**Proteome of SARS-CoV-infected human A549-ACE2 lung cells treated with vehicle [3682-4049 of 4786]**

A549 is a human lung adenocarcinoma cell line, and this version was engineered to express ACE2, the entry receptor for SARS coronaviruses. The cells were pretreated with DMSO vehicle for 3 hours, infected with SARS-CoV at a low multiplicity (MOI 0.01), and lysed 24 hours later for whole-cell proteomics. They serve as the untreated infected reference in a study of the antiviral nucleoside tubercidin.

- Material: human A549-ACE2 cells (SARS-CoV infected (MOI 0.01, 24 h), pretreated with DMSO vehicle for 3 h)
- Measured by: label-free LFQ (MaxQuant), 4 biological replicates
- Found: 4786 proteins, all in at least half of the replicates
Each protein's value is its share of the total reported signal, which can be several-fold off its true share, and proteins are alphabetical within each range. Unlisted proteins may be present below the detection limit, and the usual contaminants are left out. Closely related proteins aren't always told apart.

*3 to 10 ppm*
Gene	Protein id
ABL2	P42684
ACAP2	Q15057
ACSS1	Q9NUB1
AGAP3	Q96P47
AJUBA	Q96IF1
AK4	P27144
ALG1	Q9BT22
ANKRD17	O75179
APLP2	Q06481
APPL2	Q8NEU8
APTX	Q7Z2E3
AQR	O60306
ARAF	P10398
ARFGEF1	Q9Y6D6
ARHGAP5	Q13017
ARHGEF10	O15013
ARHGEF12	Q9NZN5
ARIH1	Q9Y4X5
ARIH2	O95376
ARMC1	Q9NVT9
ARMC8	Q8IUR7
ASCC2	Q9H1I8
ASMTL	O95671
ATAD2	Q6PL18
ATG9A	Q7Z3C6
ATXN7L3B	Q96GX2
AURKB	Q96GD4
AVL9	Q8NBF6
BAG4	O95429
BAG5	Q9UL15
BAZ2A	Q9UIF9
BORCS6	Q96GS4
BRD3	Q15059
BTAF1	O14981
C11orf68	Q9H3H3
C18orf32	Q8TCD1
CAMK2G	Q13555
CAPG	P40121
CARNMT1	Q8N4J0
CASC3	O15234
CAVIN3	Q969G5
CC2D1B	Q5T0F9
CCDC22	O60826
CCN1	O00622
CDC16	Q13042
CDC40	O60508
CDK4	P11802
CDKN2AIPNL	Q96HQ2
CEACAM5	P06731
CEND1	Q8N111
CEP41	Q9BYV8
CEP43	O95684
CHAC2	Q8WUX2
CHAF1A	Q13111
CHCHD1	Q96BP2
CHRAC1	Q9NRG0
CIZ1	Q9ULV3
CLCN7	P51798
CLPTM1L	Q96KA5
CMC1	Q7Z7K0
CNOT11	Q9UKZ1
CNOT7	Q9UIV1
COMMD6	Q7Z4G1
COQ5	Q5HYK3
COQ7	Q99807
COQ8B	Q96D53
CP	P00450
CPNE8	Q86YQ8
CPSF4	O95639
CRYZL1	O95825
CSNK1D/CSNK1E	P48730
CSRP2	Q16527
CTDSPL2	Q05D32
CTU1	Q7Z7A3
CTU2	Q2VPK5
CXADR	P78310
CXorf38	Q8TB03
DCAF8	Q5TAQ9
DCXR	Q7Z4W1
DDX31	Q9H8H2
DENND10/DENND10P1	Q8TCE6
DERPC	P0CG12
DHRS3	O75911
DICER1	Q9UPY3
DIS3L2	Q8IYB7
DLGAP5	Q15398
DNAJB2	P25686
DNMBP	Q6XZF7
DTX2	Q86UW9
DTX3L	Q8TDB6
ECE1	P42892
EEFSEC	P57772
EIF4E2	O60573
EIF4EBP2	Q13542
ELMOD2	Q8IZ81
EMC10	Q5UCC4
EMC9	Q9Y3B6
EML1	O00423
EP300	Q09472
EPHX2	P34913
ERLEC1	Q96DZ1
EXOSC9	Q06265
FAM234A	Q9H0X4
FAM241B	Q96D05
FANCD2	Q9BXW9
FCF1	Q9Y324
FGF2	P09038
FNBP1	Q96RU3
FNBP4	Q8N3X1
FOCAD	Q5VW36
FOXK2	Q01167
FUNDC2	Q9BWH2
GALNT1	Q10472
GATC	O43716
GATD1	Q8NB37
GCFC2	P16383
GEMIN2	O14893
GEMIN6	Q8WXD5
GGA1	Q9UJY5
GGPS1	O95749
GID8	Q9NWU2
GINS2	Q9Y248
GINS4	Q9BRT9
GLE1	Q53GS7
GLMN	Q92990
GNAQ	P50148
GPAT3	Q53EU6
GPATCH1	Q9BRR8
GPATCH8	Q9UKJ3
GPR107	Q5VW38
H6PD	O95479
HABP4	Q5JVS0
HAUS8	Q9BT25
HAX1	O00165
HDDC3	Q8N4P3
HEATR6	Q6AI08
HECTD3	Q5T447
HELLS	Q9NRZ9
HERC2	O95714
HLTF	Q14527
HMGA2	P52926
HOMER3	Q9NSC5
HPS6	Q86YV9
HS2ST1	Q7LGA3
HSD17B7	P56937
HSF1	Q00613
HTRA1	Q92743
IFNGR1	P15260
IFT74	Q96LB3
IGF1R	P08069
IGF2BP2	Q9Y6M1
INTS13	Q9NVM9
INTS3	Q68E01
IRS2	Q9Y4H2
ISY1	Q9ULR0
ITGA5	P08648
ITPK1	Q13572
JAK1	P23458
KAT7	O95251
KCTD5	Q9NXV2
KCTD9	Q7L273
KHDC4	Q7Z7F0
KIAA1143	Q96AT1
KIRREL1	Q96J84
KLHDC4	Q8TBB5
LLGL2	Q6P1M3
LMF2	Q9BU23
LPIN1	Q14693
LRP10	Q7Z4F1
LSM1	O15116
LTN1	O94822
LYRM4	Q9HD34
LYRM7	Q5U5X0
LYSMD2	Q8IV50
MAN1B1	Q9UKM7
MAP1S	Q66K74
MAP3K20	Q9NYL2
MCM3AP	O60318
MCRIP1	C9JLW8
MED1	Q15648
MED29	Q9NX70
METTL15	A6NJ78
METTL2B/METTL2A	Q6P1Q9
MFSD10	Q14728
MICALL1	Q8N3F8
MIDEAS	Q6PJG2
MIF4GD	A9UHW6
MORF4L1	Q9UBU8
MOSPD2	Q8NHP6
MPDZ	O75970
MRPL21	Q7Z2W9
MRPL22	Q9NWU5
MRPL42	Q9Y6G3
MRPS21	P82921
MT-CO1	P00395
MTG1	Q9BT17
MTIF2	P46199
MTMR1	Q13613
MTRR	Q9UBK8
MYD88	Q99836
NAA35	Q5VZE5
NABP2	Q9BQ15
NDUFAF4	Q9P032
NDUFB8	O95169
NEBL	O76041
NEDD4L	Q96PU5
NEK7	Q8TDX7
NEMP1	O14524
NFAT5	O94916
NFKBIE	O00221
NFX1	Q12986
NFYC	Q13952
NNT	Q13423
NOC4L	Q9BVI4
NOL8	Q76FK4
NOM1	Q5C9Z4
NRP2	O60462
NSD2	O96028
NSD3	Q9BZ95
NSMCE1	Q8WV22
NSMCE2	Q96MF7
NSUN5	Q96P11
NUB1	Q9Y5A7
NUP85	Q9BW27
OAS1	P00973
OGFOD1	Q8N543
OPLAH	O14841
OTUD4	Q01804
OTUD6B	Q8N6M0
OTULIN	Q96BN8
P3H3	Q8IVL6
PCIF1	Q9H4Z3
PDIA5	Q14554
PDPK1/PDPK2P	O15530
PEX14	O75381
PHC2	Q8IXK0
PHF14	O94880
PIP4K2A	P48426
PKP4	Q99569
PLBD2	Q8NHP8
PLEKHA6	Q9Y2H5
POLR1B	Q9H9Y6
POLR2J/POLR2J3/POLR2J2	P52435
PON3	Q15166
POP4	O95707
PPIE	Q9UNP9
PPM1H	Q9ULR3
PRCC	Q92733
PRKAG1	P54619
PROCR	Q9UNN8
PSEN1	P49768
PSMB9	P28065
PTCD1	O75127
PTDSS2	Q9BVG9
PTGFRN	Q9P2B2
PUM2	Q8TB72
RAB11FIP5	Q9BXF6
RAB8B	Q92930
RANBP10	Q6VN20
RASSF2	P50749
RB1CC1	Q8TDY2
RBKS	Q9H477
RBM7	Q9Y580
RCCD1	A6NED2
RELCH	Q9P260
REPS1	Q96D71
REXO4	Q9GZR2
RICTOR	Q6R327
RIOX1	Q9H6W3
RMDN1	Q96DB5
RNF114	Q9Y508
RNF31	Q96EP0
RPP25	Q9BUL9
RPP40	O75818
RPS6KA1	Q15418
RPS6KB1	P23443
RRAS2	P62070
SBNO1	A3KN83
SCAF1	Q9H7N4
SCAF8	Q9UPN6
SCAMP2	O15127
SCLY	Q96I15
SDE2	Q6IQ49
SFSWAP	Q12872
SGTB	Q96EQ0
SIRT1	Q96EB6
SIRT3	Q9NTG7
SIRT5	Q9NXA8
SLC39A10	Q9ULF5
SLC39A6	Q13433
SLC67A1	Q96BI1
SLU7	O95391
SMAD4	Q13485
SMARCD1	Q96GM5
SMIM20	Q8N5G0
SMOX	Q9NWM0
SMPD4	Q9NXE4
SPATA20	Q8TB22
SPECC1L	Q69YQ0
SPEN	Q96T58
SPP1	P10451
SPPL2A	Q8TCT8
SPRYD4	Q8WW59
STRA6	Q9BX79
STX5	Q13190
STX6	O43752
SUGP1	Q8IWZ8
SURF1	Q15526
TAF9/TAF9B	Q16594
TAOK3	Q9H2K8
TARBP1	Q13395
TARBP2	Q15633
TASOR	Q9UK61
TBC1D13	Q9NVG8
TBC1D4	O60343
TBCC	Q15814
TDP2	O95551
TELO2	Q9Y4R8
TFB1M	Q8WVM0
THOC5	Q13769
TJP3	O95049
TK2	O00142
TMA16	Q96EY4
TMEM179B	Q7Z7N9
TMEM63B	Q5T3F8
TMEM70	Q9BUB7
TMX4	Q9H1E5
TNFRSF10B	O14763
TNIP1	Q15025
TNPO2	O14787
TP53BP2	Q13625
TPBG	Q13641
TPMT	P51580
TRAPPC13	A5PLN9
TRAPPC4	Q9Y296
TRAPPC5	Q8IUR0
TRIM24	O15164
TRIM4	Q9C037
TRIM56	Q9BRZ2
TRMT1	Q9NXH9
TSPYL5	Q86VY4
TSR2	Q969E8
TSSC4	Q9Y5U2
TTI1	O43156
TUT7	Q5VYS8
UBAC1	Q9BSL1
UBE2S	Q16763
UQCC1	Q9NVA1
URB1	O60287
URB2	Q14146
URM1	Q9BTM9
USP25	Q9UHP3
UTP23	Q9BRU9
VAV2	P52735
VPS35L	Q7Z3J2
VPS37A	Q8NEZ2
WDR55	Q9H6Y2
WDR70	Q9NW82
WDR83	Q9BRX9
YJU2	Q9BW85
YRDC	Q86U90
ZC3H13	Q5T200
ZKSCAN1	P17029
ZMYM3	Q14202
ZNF280C	Q8ND82
ZNF281	Q9Y2X9
ZNF384	Q8TF68
ZNFX1	Q9P2E3